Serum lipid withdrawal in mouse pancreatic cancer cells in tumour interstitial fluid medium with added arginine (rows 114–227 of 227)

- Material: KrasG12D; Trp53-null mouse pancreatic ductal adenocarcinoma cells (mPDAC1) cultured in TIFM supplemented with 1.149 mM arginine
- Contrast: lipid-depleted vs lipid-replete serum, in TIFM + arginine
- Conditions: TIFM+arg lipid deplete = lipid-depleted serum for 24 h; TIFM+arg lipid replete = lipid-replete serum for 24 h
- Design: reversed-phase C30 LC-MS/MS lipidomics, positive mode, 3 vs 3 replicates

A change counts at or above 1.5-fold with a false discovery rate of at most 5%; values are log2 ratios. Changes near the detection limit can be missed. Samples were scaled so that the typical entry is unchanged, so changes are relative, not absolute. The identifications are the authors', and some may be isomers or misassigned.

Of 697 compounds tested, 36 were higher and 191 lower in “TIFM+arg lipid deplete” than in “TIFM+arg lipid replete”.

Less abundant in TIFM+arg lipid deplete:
- TG 13:0_16:0_22:3	-1.5
- TG 18:1_18:1_18:1	-1.5
- TG 18:0_18:1_18:2	-1.4
- TG 17:1_18:1_20:1	-1.4
- TG O-18:1_16:0_16:3	-1.4
- TG 16:3_18:0_20:0	-1.4
- TG 16:0_17:1_18:1	-1.4
- PC O-14:1_22:6	-1.4
- CE 22:5	-1.4
- PC 42:10	-1.3
- TG 16:0_20:3_22:1	-1.3
- SM 52:2;O3	-1.3
- TG O-13:0_19:1_22:5	-1.3
- TG 16:0_20:1_22:5	-1.3
- CE 17:1	-1.3
- TG 17:0_18:1_18:1	-1.3
- CE 18:3	-1.3
- TG O-12:0_22:1_22:6	-1.3
- TG 12:0_16:3_20:0	-1.3
- PC O-39:5	-1.3
- TG 16:0_18:1_18:1	-1.2
- SM 52:3;O3	-1.2
- TG 18:0_18:1_18:3	-1.2
- TG 16:0_17:0_18:1	-1.2
- PC 42:9	-1.2
- TG O-16:0_16:0_18:3	-1.2
- TG O-29:4_7:0_16:1	-1.2
- TG O-16:1_14:0_16:0	-1.2
- TG 17:1_18:1_24:1	-1.2
- TG 12:0_16:0_21:1	-1.2
- CE 22:6	-1.2
- CE 22:4	-1.2
- TG 18:1_18:1_20:5	-1.2
- Cholesterol	-1.1
- TG P-14:2_18:1_22:0	-1.1
- TG 18:1_19:0_20:3	-1.1
- TG 16:1_16:1_17:1	-1.1
- TG O-18:0_14:0_22:5	-1.1
- TG 16:0_16:0_17:1	-1.1
- TG O-18:0_14:1_16:1	-1.1
- TG 18:2_20:2_24:0	-1.1
- PC O-18:4/18:2	-1.1
- CE 24:4	-1.1
- PC O-36:7	-1.1
- TG O-16:0_22:4_22:5	-1.1
- TG O-20:1_16:1_18:1	-1.1
- TG O-32:1_22:6	-1.0
- CE 20:3	-1.0
- PC 40:7	-1.0
- PC O-37:6	-1.0
- SM 18:1;O2/22:0	-1.0
- DG 18:1_22:6	-1.0
- PC 44:10	-1.0
- PC O-22:6/18:0	-1.0
- TG 15:0_20:1_22:1	-1.0
- PC 22:5_18:0	-1.0
- TG 18:1_18:1_26:3	-1.0
- LPC 18:0	-1.0
- TG O-18:0_16:1_18:1	-1.0
- CE 24:3	-1.0
- Cer 18:1;O2/15:0	-0.9
- TG 16:1_16:1_18:1	-0.9
- SM 37:1;O2	-0.9
- TG 18:1_18:2_22:1	-0.9
- PC 44:8	-0.9
- TG O-32:0_22:6	-0.9
- TG 14:0_18:0_20:3	-0.9
- TG 12:1_18:1_22:0	-0.9
- TG 16:0_16:0_18:1	-0.9
- SM 36:0;O2	-0.9
- TG 15:0_19:1_21:1	-0.9
- PC O-18:4/20:3	-0.9
- TG 14:0_17:1_18:1	-0.9
- TG O-43:7_15:0	-0.9
- Cer 18:1;O2/17:0	-0.8
- TG 18:1_20:4_24:1	-0.8
- TG O-16:0_18:1_22:4	-0.8
- TG 18:2_22:6_24:1	-0.8
- PE P-17:0_22:5	-0.8
- PC O-12:1_22:6	-0.8
- PC 44:11	-0.8
- TG O-14:0_18:0_22:4	-0.8
- CE 18:2	-0.8
- TG O-16:1_22:3_22:4	-0.8
- TG 16:0_16:1_21:0	-0.8
- PC 20:4_17:0	-0.8
- TG O-16:0_16:0_20:4	-0.8
- TG O-18:0_18:0_22:5	-0.8
- PC 16:0_22:6	-0.8
- CAR 14:0	-0.8
- PC O-18:3/18:0	-0.7
- TG O-18:1_18:1_22:6	-0.7
- PC O-38:5	-0.7
- Cer 18:1;O2/18:0	-0.7
- TG O-16:0_18:1_22:1	-0.7
- CAR 16:0	-0.7
- TG 18:0_18:0_20:3	-0.7
- TG 12:0_22:4_24:0	-0.7
- PC O-35:4	-0.7
- CE 16:1	-0.7
- PC 42:8	-0.7
- SM 42:4;O2	-0.7
- TG 16:0_18:1_20:1	-0.7
- SM 38:0;O2	-0.7
- PC 22:6_16:0	-0.7
- Cer 18:2;O2/16:0	-0.6
- TG O-22:1_12:1_16:0	-0.6
- CE 20:4	-0.6
- PC 38:6	-0.6
- PC 35:1	-0.6
- TG O-10:0_16:0_24:1	-0.6
- PC P-13:1_22:6	-0.6
- Cer 16:1;O2/16:0	-0.6
- PC O-40:7	-0.6